Title: Proteus mirabilis rpiA (Ribose-5-phosphate isomerase A)

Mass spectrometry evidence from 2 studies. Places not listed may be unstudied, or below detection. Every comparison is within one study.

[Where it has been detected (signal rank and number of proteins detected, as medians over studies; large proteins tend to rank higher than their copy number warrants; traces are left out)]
biofilm (Proteus mirabilis with Escherichia coli); no. 210 of 5300 (1 study)
biofilm (Proteus mirabilis with Escherichia coli with Enterococcus faecalis); no. 220 of 5700 (1 study)
biofilm (Proteus mirabilis with Enterococcus faecalis); no. 250 of 5000 (1 study)
cultured cells; no. 350 of 1700 (1 study)